## Protein changes in human iPSCs after one week of NGN2-driven neuronal induction (rows 1–365 of 5117)

Doxycycline switches on neurogenin-2 (NGN2), a proneural transcription factor, in these engineered human iPSCs, converting them directly into excitatory cortical-like neurons. Neurons one week after induction are compared with the undifferentiated stem cells. Besides NGN2 expression, the protocol changes the medium (from Essential 8 to an induction medium, then BrainPhys with B-27, BDNF and NT-3) and the growth surface (vitronectin to poly-L-ornithine and laminin), so the comparison captures the whole differentiation procedure.

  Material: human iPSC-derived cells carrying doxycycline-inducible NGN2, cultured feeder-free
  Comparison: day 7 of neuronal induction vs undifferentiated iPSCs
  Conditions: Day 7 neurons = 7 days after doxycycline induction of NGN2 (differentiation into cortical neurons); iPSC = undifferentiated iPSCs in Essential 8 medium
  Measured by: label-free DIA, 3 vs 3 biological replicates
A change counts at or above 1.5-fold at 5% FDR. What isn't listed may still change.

Of 7879 proteins tested, 2568 were higher and 2549 lower in “Day 7 neurons” than in “iPSC”.

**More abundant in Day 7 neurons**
Symbol	Protein	Factor	Same direction in
DCX	Neuronal migration protein doublecortin	750-fold	3/3
NEFL	Neurofilament light polypeptide	300-fold	3/3
INA	Alpha-internexin	280-fold	3/3
NEFM	Neurofilament medium polypeptide	280-fold	3/3
NAPB	Beta-soluble NSF attachment protein	170-fold	3/3
SNCG	Gamma-synuclein	170-fold	3/3
GPM6A	Neuronal membrane glycoprotein M6-a	150-fold	3/3
NOVA2	RNA-binding protein Nova-2	99-fold	3/3
DLL3	Delta-like protein 3	93-fold	3/3
RUFY3	Protein RUFY3	93-fold	3/3
CADPS	Calcium-dependent secretion activator 1	87-fold	3/3
GAP43	Neuromodulin	86-fold	3/3
EBF3	Transcription factor COE3	84-fold	3/3
CPE	Carboxypeptidase E	80-fold	3/3
CPLX2	Complexin-2	78-fold	3/3
FBLL1	RNA 2'-O-methyltransferase FBLL1	69-fold	3/3
AP3B2	AP-3 complex subunit beta-2	66-fold	3/3
CNTN1	Contactin-1	63-fold	3/3
DPYSL4	Dihydropyrimidinase-related protein 4	61-fold	3/3
GDAP1L1	Ganglioside-induced differentiation-associated protein 1-like 1	51-fold	3/3
TMOD2	Tropomodulin-2	50-fold	3/3
HSPA12A	Heat shock 70 kDa protein 12A	48-fold	3/3
CTNND2	Catenin delta-2	46-fold	3/3
CEND1	Cell cycle exit and neuronal differentiation protein 1	46-fold	3/3
PALM	Paralemmin-1	43-fold	3/3
SNCA	Alpha-synuclein	42-fold	3/3
TUBB3	Tubulin beta-3 chain	42-fold	3/3
PCBP4	Poly(rC)-binding protein 4	41-fold	3/3
RAB3A	Ras-related protein Rab-3A	41-fold	3/3
ATP6V1G2	V-type proton ATPase subunit G 2	40-fold	3/3
DLG4	Disks large homolog 4	40-fold	3/3
ATCAY	Caytaxin	39-fold	3/3
DCLK1	Serine/threonine-protein kinase DCLK1	37-fold	3/3
VAMP2	Vesicle-associated membrane protein 2	35-fold	3/3
SRR	Serine racemase	35-fold	3/3
NCAM1	Neural cell adhesion molecule 1	35-fold	3/3
ROBO2	Roundabout homolog 2	33-fold	3/3
CHGA	Chromogranin-A	33-fold	3/3
EDIL3	EGF-like repeat and discoidin I-like domain-containing protein 3	32-fold	3/3
IGFBPL1	Insulin-like growth factor-binding protein-like 1	32-fold	3/3
KIF5C	Kinesin heavy chain isoform 5C	30-fold	3/3
SLC1A4	Neutral amino acid transporter A	29-fold	3/3
SCG3	Secretogranin-3	29-fold	3/3
VAT1L	Synaptic vesicle membrane protein VAT-1 homolog-like	28-fold	3/3
PMEL	Melanocyte protein PMEL	27-fold	3/3
MAP2	Microtubule-associated protein 2	26-fold	3/3
CADPS2	Calcium-dependent secretion activator 2	26-fold	3/3
GNG2	Guanine nucleotide-binding protein G(I)/G(S)/G(O) subunit gamma-2	25-fold	3/3
AKR1C1	Aldo-keto reductase family 1 member C1	25-fold	3/3
NFASC	Neurofascin	25-fold	3/3
WDR47	WD repeat-containing protein 47	25-fold	3/3
TMEFF1	Tomoregulin-1	25-fold	3/3
BASP1	Brain acid soluble protein 1	25-fold	3/3
DNM1	Dynamin-1	24-fold	3/3
TOM1L2	TOM1-like protein 2	24-fold	3/3
HECTD4	Probable E3 ubiquitin-protein ligase HECTD4	23-fold	3/3
ELAVL4	ELAV-like protein 4	23-fold	3/3
STX1B	Syntaxin-1B	23-fold	3/3
CACNB2	Voltage-dependent L-type calcium channel subunit beta-2	22-fold	3/3
VGF	Neurosecretory protein VGF	22-fold	3/3
NIPSNAP3B	Protein NipSnap homolog 3B	21-fold	3/3
AFAP1	Actin filament-associated protein 1	21-fold	3/3
L1CAM	Neural cell adhesion molecule L1	20-fold	3/3
ATP9A	Probable phospholipid-transporting ATPase IIA	20-fold	3/3
SNCB	Beta-synuclein	20-fold	3/3
ATL1	Atlastin-1	20-fold	3/3
ADARB1	Double-stranded RNA-specific editase 1	20-fold	3/3
CYGB	Cytoglobin	20-fold	3/3
DPYSL5	Dihydropyrimidinase-related protein 5	20-fold	3/3
FYN	Tyrosine-protein kinase Fyn	20-fold	3/3
PLCB1	1-phosphatidylinositol 4,5-bisphosphate phosphodiesterase beta-1	19-fold	3/3
GPSM1	G-protein-signaling modulator 1	19-fold	3/3
SYT2	Synaptotagmin-2	19-fold	3/3
ATAT1	Alpha-tubulin N-acetyltransferase 1	18-fold	3/3
SIPA1L2	Signal-induced proliferation-associated 1-like protein 2	18-fold	3/3
LPGAT1	Acyl-CoA:lysophosphatidylglycerol acyltransferase 1	18-fold	3/3
MAP1A	Microtubule-associated protein 1A	18-fold	3/3
CPEB2	Cytoplasmic polyadenylation element-binding protein 2	18-fold	3/3
PPP1R14A	Protein phosphatase 1 regulatory subunit 14A	18-fold	3/3
GDI1	Rab GDP dissociation inhibitor alpha	18-fold	3/3
PBLD	Phenazine biosynthesis-like domain-containing protein	18-fold	3/3
LMBRD2	G-protein coupled receptor-associated protein LMBRD2	18-fold	3/3
KALRN	Kalirin	18-fold	3/3
CBARP	Voltage-dependent calcium channel beta subunit-associated regulatory protein	17-fold	3/3
PPP1R1A	Protein phosphatase 1 regulatory subunit 1A	17-fold	3/3
NRBP2	Nuclear receptor-binding protein 2	17-fold	3/3
LRFN1	Leucine-rich repeat and fibronectin type III domain-containing protein 1	17-fold	3/3
SCARB2	Lysosome membrane protein 2	16-fold	3/3
PLXNA3	Plexin-A3	16-fold	3/3
ATP8A1	Phospholipid-transporting ATPase IA	16-fold	3/3
GPC2	Glypican-2	16-fold	3/3

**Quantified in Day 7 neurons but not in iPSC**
Gene name	Protein	Replicates detected
PRPH	Peripherin	3/3
ELAVL3	ELAV-like protein 3	3/3
P2RX3	P2X purinoceptor 3	3/3
MAPT	Microtubule-associated protein tau	3/3
CNTN2	Contactin-2	3/3
MVP	Major vault protein	3/3
ONECUT3	One cut domain family member 3	3/3
AMER2	APC membrane recruitment protein 2	3/3
SEZ6L	Seizure 6-like protein	3/3
GNG3	Guanine nucleotide-binding protein G(I)/G(S)/G(O) subunit gamma-3	3/3
PLA2G6	85/88 kDa calcium-independent phospholipase A2	3/3
MTCL3	Microtubule cross-linking factor 3	3/3
SUSD2	Sushi domain-containing protein 2	3/3
PCP4	Calmodulin regulator protein PCP4	3/3
NDRG4	Protein NDRG4	3/3
SNAP91	Clathrin coat assembly protein AP180	3/3
CELF3	CUGBP Elav-like family member 3	3/3
MAP6	Microtubule-associated protein 6	3/3
GNG8	Guanine nucleotide-binding protein G(I)/G(S)/G(O) subunit gamma-8	3/3
SNAP25	Synaptosomal-associated protein 25	3/3
SCN2A	Sodium channel protein type 2 subunit alpha	3/3
CNRIP1	CB1 cannabinoid receptor-interacting protein 1	3/3
PRRT2	Proline-rich transmembrane protein 2	3/3
RTN1	Reticulon-1	3/3
NPTX1	Neuronal pentraxin-1	3/3
MDGA1	MAM domain-containing glycosylphosphatidylinositol anchor protein 1	3/3
GPRIN3	G protein-regulated inducer of neurite outgrowth 3	3/3
STS	Steryl-sulfatase	3/3
GNAZ	Guanine nucleotide-binding protein G(z) subunit alpha	3/3
CELF4	CUGBP Elav-like family member 4	3/3
BTBD17	BTB/POZ domain-containing protein 17	3/3
DACT3	Dapper homolog 3	3/3
SCGN	Secretagogin	3/3
EBF2	Transcription factor COE2	3/3
TMEM163	Transmembrane protein 163	3/3
FMNL1	Formin-like protein 1	3/3
PHYHIPL	Phytanoyl-CoA hydroxylase-interacting protein-like	3/3
NRXN2	Neurexin-2	3/3
EBF1	Transcription factor COE1	3/3
PRKCE	Protein kinase C epsilon type	3/3
FGF13	Fibroblast growth factor 13	3/3
PCSK1N	ProSAAS	3/3
LDB3	LIM domain-binding protein 3	3/3
MT-CYB	Cytochrome b	3/3
RIMS3	Regulating synaptic membrane exocytosis protein 3	3/3
SV2B	Synaptic vesicle glycoprotein 2B	3/3
ALDH1L2	Mitochondrial 10-formyltetrahydrofolate dehydrogenase	3/3
XKR7	XK-related protein 7	3/3
ELAPOR2	Endosome/lysosome-associated apoptosis and autophagy regulator family member 2	3/3
DACH1	Dachshund homolog 1	3/3
RUNDC3A	RUN domain-containing protein 3A	3/3
CELF5	CUGBP Elav-like family member 5	3/3
SLC4A8	Electroneutral sodium bicarbonate exchanger 1	3/3
ACYP2	Acylphosphatase-2	3/3
ADGRG1	Adhesion G-protein coupled receptor G1	3/3
PPFIA3	Liprin-alpha-3	3/3
CADM3	Cell adhesion molecule 3	3/3
CACNB1	Voltage-dependent L-type calcium channel subunit beta-1	3/3
TPPP3	Tubulin polymerization-promoting protein family member 3	3/3
PLXNA2	Plexin-A2	3/3
SULT4A1	Sulfotransferase 4A1	3/3
CHGB	Secretogranin-1	3/3
SLC44A3	Choline transporter-like protein 3	3/3
PCOLCE2	Procollagen C-endopeptidase enhancer 2	3/3
THSD7A	Thrombospondin type-1 domain-containing protein 7A	3/3
ASIC4	Acid-sensing ion channel 4	3/3
MAN2B2	Epididymis-specific alpha-mannosidase	3/3
COLGALT2	Procollagen galactosyltransferase 2	3/3
UNCX	Homeobox protein unc-4 homolog	3/3
XKR4	XK-related protein 4	3/3
SDK1	Protein sidekick-1	3/3
PAG1	Phosphoprotein associated with glycosphingolipid-enriched microdomains 1	3/3
MANEAL	Glycoprotein endo-alpha-1,2-mannosidase-like protein	3/3
FRY	Protein furry homolog	3/3
ADAM11	Disintegrin and metalloproteinase domain-containing protein 11	3/3
NRCAM	Neuronal cell adhesion molecule	3/3
SYT4	Synaptotagmin-4	3/3
POU4F2	POU domain, class 4, transcription factor 2	3/3
PHOX2B	Paired mesoderm homeobox protein 2B	3/3
ACHE	Acetylcholinesterase	3/3
DCC	Netrin receptor DCC	3/3
RGMA	Repulsive guidance molecule A	3/3
REEP1	Receptor expression-enhancing protein 1	3/3
RTN4RL1	Reticulon-4 receptor-like 1	3/3
PEX5L	PEX5-related protein	3/3
REM2	GTP-binding protein REM 2	3/3
NUDT14	Uridine diphosphate glucose pyrophosphatase NUDT14	3/3
NCAM2	Neural cell adhesion molecule 2	3/3
ASIC1	Acid-sensing ion channel 1	3/3
DISP2	Protein dispatched homolog 2	3/3
INPP1	Inositol polyphosphate 1-phosphatase	3/3
CPNE4	Copine-4	3/3

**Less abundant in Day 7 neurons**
Gene name	Protein	Factor	Same direction in
L1TD1	LINE-1 type transposase domain-containing protein 1	82-fold	3/3
EPCAM	Epithelial cell adhesion molecule	63-fold	2/2
DNMT3B	DNA (cytosine-5)-methyltransferase 3B	61-fold	3/3
IFITM3	Interferon-induced transmembrane protein 3	44-fold	3/3
SFRP2	Secreted frizzled-related protein 2	40-fold	3/3
UHRF1	E3 ubiquitin-protein ligase UHRF1	40-fold	3/3
PODXL	Podocalyxin	38-fold	3/3
TRIP6	Thyroid receptor-interacting protein 6	36-fold	3/3
HELLS	Lymphoid-specific helicase	35-fold	3/3
QKI	KH domain-containing RNA-binding protein QKI	32-fold	3/3
UTF1	Undifferentiated embryonic cell transcription factor 1	31-fold	3/3
RACGAP1	Rac GTPase-activating protein 1	29-fold	2/2
NUF2	Kinetochore protein Nuf2	28-fold	2/2
DPPA4	Developmental pluripotency-associated protein 4	28-fold	3/3
F11R	Junctional adhesion molecule A	28-fold	2/2
PACSIN3	Protein kinase C and casein kinase substrate in neurons protein 3	27-fold	2/2
PAWR	PRKC apoptosis WT1 regulator protein	26-fold	3/3
CLDN6	Claudin-6	25-fold	3/3
SLC7A8	Large neutral amino acids transporter small subunit 2	24-fold	3/3
PDLIM1	PDZ and LIM domain protein 1	24-fold	3/3
TAGLN	Transgelin	24-fold	3/3
LSR	Lipolysis-stimulated lipoprotein receptor	24-fold	2/2
FLNA	Filamin-A	23-fold	3/3
ITGB5	Integrin beta-5	23-fold	3/3
EPHA1	Ephrin type-A receptor 1	22-fold	2/2
RAB11FIP1	Rab11 family-interacting protein 1	22-fold	2/2
TOP2A	DNA topoisomerase 2-alpha	21-fold	3/3
ALPL	Alkaline phosphatase, tissue-nonspecific isozyme	21-fold	3/3
CDK1	Cyclin-dependent kinase 1	20-fold	3/3
SORL1	Sortilin-related receptor	19-fold	2/2
SNAP23	Synaptosomal-associated protein 23	19-fold	2/2
KIF4A	Chromosome-associated kinesin KIF4A	19-fold	3/3
TRIM25	E3 ubiquitin/ISG15 ligase TRIM25	18-fold	3/3
GINS3	DNA replication complex GINS protein PSF3	18-fold	2/2
KIF14	Kinesin-like protein KIF14	18-fold	3/3
PTPRZ1	Receptor-type tyrosine-protein phosphatase zeta	18-fold	3/3
PYCARD	Apoptosis-associated speck-like protein containing a CARD	17-fold	3/3
WDHD1	WD repeat and HMG-box DNA-binding protein 1	17-fold	3/3
CENPH	Centromere protein H	17-fold	2/2
DSG2	Desmoglein-2	17-fold	3/3
SPART	Spartin	17-fold	3/3
JARID2	Protein Jumonji	16-fold	3/3
FANCI	Fanconi anemia group I protein	16-fold	3/3
ERBB2	Receptor tyrosine-protein kinase erbB-2	16-fold	3/3
PDLIM7	PDZ and LIM domain protein 7	16-fold	2/2
SFRP1	Secreted frizzled-related protein 1	16-fold	2/2
SALL4	Sal-like protein 4	15-fold	3/3
FBLN1	Fibulin-1	15-fold	3/3
PCNA	Proliferating cell nuclear antigen	15-fold	3/3
GJA1	Gap junction alpha-1 protein	14-fold	2/2
CALD1	Caldesmon	14-fold	3/3
RIF1	Telomere-associated protein RIF1	13-fold	3/3
RREB1	Ras-responsive element-binding protein 1	13-fold	2/2
MCM6	DNA replication licensing factor MCM6	13-fold	3/3
ITGA6	Integrin alpha-6	13-fold	3/3
TWSG1	Twisted gastrulation protein homolog 1	12-fold	2/2
MCM2	DNA replication licensing factor MCM2	12-fold	3/3
RBPMS2	RNA-binding protein with multiple splicing 2	12-fold	3/3
SLC29A1	Equilibrative nucleoside transporter 1	12-fold	3/3
PRIM2	DNA primase large subunit	12-fold	3/3
KIF2C	Kinesin-like protein KIF2C	12-fold	2/2
ARHGEF16	Rho guanine nucleotide exchange factor 16	12-fold	2/2
PTPRK	Receptor-type tyrosine-protein phosphatase kappa	12-fold	2/2
DSP	Desmoplakin	12-fold	3/3
CDK4	Cyclin-dependent kinase 4	12-fold	2/2
MCM5	DNA replication licensing factor MCM5	12-fold	3/3
TIMELESS	Protein timeless homolog	11-fold	3/3
MCM3	DNA replication licensing factor MCM3	11-fold	3/3
RBPMS	RNA-binding protein with multiple splicing	11-fold	3/3
UBE2T	Ubiquitin-conjugating enzyme E2 T	11-fold	3/3
PRIM1	DNA primase small subunit	11-fold	3/3
PINX1	PIN2/TERF1-interacting telomerase inhibitor 1	11-fold	3/3
PTGIS	Prostacyclin synthase	11-fold	2/2
SP1	Transcription factor Sp1	11-fold	3/3
IGFBP2	Insulin-like growth factor-binding protein 2	11-fold	3/3
PIPOX	Peroxisomal sarcosine oxidase	10-fold	3/3
NDC80	Kinetochore protein NDC80 homolog	10-fold	2/2
MCM4	DNA replication licensing factor MCM4	10-fold	3/3
NCAPH	Condensin complex subunit 2	10-fold	3/3
ZHX2	Zinc fingers and homeoboxes protein 2	10-fold	2/2
TMT1A	Thiol S-methyltransferase TMT1A	10-fold	3/3
YBX3	Y-box-binding protein 3	10-fold	3/3
CNN2	Calponin-2	10-fold	3/3
LIG1	DNA ligase 1	10-fold	3/3
GFPT2	Glutamine--fructose-6-phosphate aminotransferase [isomerizing] 2	9.7-fold	3/3
TJP2	Tight junction protein 2	9.7-fold	3/3
RNF138	E3 ubiquitin-protein ligase RNF138	9.7-fold	3/3
SPINT2	Kunitz-type protease inhibitor 2	9.6-fold	2/2
ATAD2	ATPase family AAA domain-containing protein 2	9.6-fold	2/2
PAPSS2	Bifunctional 3'-phosphoadenosine 5'-phosphosulfate synthase 2	9.5-fold	3/3
FRAS1	Extracellular matrix organizing protein FRAS1	9.5-fold	3/3

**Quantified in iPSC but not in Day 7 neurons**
Gene	Protein name	Replicates detected
UBE2C	Ubiquitin-conjugating enzyme E2 C	3/3
CENPF	Centromere protein F	3/3
PTAR1	Protein prenyltransferase alpha subunit repeat-containing protein 1	3/3
CDCA7L	Cell division cycle-associated 7-like protein	3/3
ANLN	Anillin	3/3
CKS1B	Cyclin-dependent kinases regulatory subunit 1	3/3
CCNB1	G2/mitotic-specific cyclin-B1	3/3
ZFP36L1	mRNA decay activator protein ZFP36L1	3/3
AURKA	Aurora kinase A	3/3
VRTN	Vertnin	3/3
COL18A1	Collagen alpha-1(XVIII) chain	3/3
TPX2	Targeting protein for Xklp2	3/3
GINS1	DNA replication complex GINS protein PSF1	3/3
CHAF1B	Chromatin assembly factor 1 subunit B	3/3
CDCA8	Borealin	3/3
KIF20A	Kinesin-like protein KIF20A	3/3
YAP1	Transcriptional coactivator YAP1	3/3
PROCR	Endothelial protein C receptor	3/3
DHFR	Dihydrofolate reductase	3/3
RNASEH2C	Ribonuclease H2 subunit C	3/3
ESRP1	Epithelial splicing regulatory protein 1	3/3
SHCBP1	SHC SH2 domain-binding protein 1	3/3
CHAF1A	Chromatin assembly factor 1 subunit A	3/3
TK1	Thymidine kinase, cytosolic	3/3
DLGAP5	Disks large-associated protein 5	3/3
CDC20	Cell division cycle protein 20 homolog	3/3
ATRIP	ATR-interacting protein	3/3
CCDC137	Coiled-coil domain-containing protein 137	3/3
DTL	Denticleless protein homolog	3/3
AURKB	Aurora kinase B	3/3
OFD1	Centriole and centriolar satellite protein OFD1	3/3
SYNGR2	Synaptogyrin-2	3/3
RAD18	E3 ubiquitin-protein ligase RAD18	3/3
MAP7D3	MAP7 domain-containing protein 3	3/3
TACC3	Transforming acidic coiled-coil-containing protein 3	3/3
KIFC1	Kinesin-like protein KIFC1	3/3
GULP1	PTB domain-containing engulfment adapter protein 1	3/3
TMEM35B	Transmembrane protein 35B	3/3
PLSCR1	Phospholipid scramblase 1	3/3
RAB43	Ras-related protein Rab-43	3/3
SKA1	SKA complex subunit 1	3/3
PLEKHF1	Pleckstrin homology domain-containing family F member 1	3/3
POLR3G	DNA-directed RNA polymerase III subunit RPC7	3/3
TYMS	Thymidylate synthase	3/3
RBM47	RNA-binding protein 47	3/3
NOTCH1	Neurogenic locus notch homolog protein 1	3/3
SKA3	Spindle and kinetochore-associated protein 3	3/3
CTSV	Cathepsin L2	3/3
INCENP	Inner centromere protein	3/3
SP8	Transcription factor Sp8	3/3
PCLAF	PCNA-associated factor	3/3
LRAT	Lecithin retinol acyltransferase	3/3
FHL2	Four and a half LIM domains protein 2	3/3
TNFRSF8	Tumor necrosis factor receptor superfamily member 8	3/3
OCLN	Occludin	3/3
PLK1	Serine/threonine-protein kinase PLK1	3/3
TCF7L1	Transcription factor 7-like 1	3/3
TRIML2	Probable E3 ubiquitin-protein ligase TRIML2	3/3
EPHB4	Ephrin type-B receptor 4	3/3
BAIAP2L1	BAR/IMD domain-containing adapter protein 2-like 1	3/3
KNSTRN	Small kinetochore-associated protein	3/3
RBIS	Ribosomal biogenesis factor	3/3
GMNN	Geminin	3/3
RAB25	Ras-related protein Rab-25	3/3
PLPP2	Phospholipid phosphatase 2	3/3
TTK	Dual specificity protein kinase TTK	3/3
STX3	Syntaxin-3	3/3
GTPBP8	GTP-binding protein 8	3/3
GNA14	Guanine nucleotide-binding protein subunit alpha-14	3/3
SPINT1	Kunitz-type protease inhibitor 1	3/3
DDX11L8	Putative ATP-dependent DNA helicase DDX11-like protein 8	3/3
CCNB2	G2/mitotic-specific cyclin-B2	3/3
JMJD8	JmjC domain-containing protein 8	3/3
ARHGAP8	Rho GTPase-activating protein 8	3/3
PRSS8	Prostasin	3/3
MMP25	Matrix metalloproteinase-25	3/3
LAMB2	Laminin subunit beta-2	3/3
GINS2	DNA replication complex GINS protein PSF2	3/3
SLC38A5	Sodium-coupled neutral amino acid transporter 5	3/3
B3GNT7	UDP-GlcNAc:betaGal beta-1,3-N-acetylglucosaminyltransferase 7	3/3
RAD51AP1	RAD51-associated protein 1	3/3
PIMREG	Protein PIMREG	3/3
KIF18B	Kinesin-like protein KIF18B	3/3
FBLIM1	Filamin-binding LIM protein 1	3/3
UGT8	2-hydroxyacylsphingosine 1-beta-galactosyltransferase	3/3
FZD7	Frizzled-7	3/3
CDH3	Cadherin-3	3/3
SNTB1	Beta-1-syntrophin	3/3
CLSPN	Claspin	3/3
IFRD2	Interferon-related developmental regulator 2	3/3
TDRP	Testis development-related protein	3/3

Doublecortin, neurofilaments, alpha-internexin, GAP43 and synaptic release proteins such as complexin-2, RAB3A and CADPS rise steeply, while pluripotency proteins (L1TD1, DNMT3B, UTF1, DPPA4) and mitotic proteins (TOP2A, CDK1, with cyclin B1 and Aurora A not detected in the neurons) fall, reflecting exit from the cell cycle. Peripherin and the P2X3 receptor, usually associated with peripheral sensory neurons, appear only after induction, in line with reports that NGN2-induced neurons share some sensory features.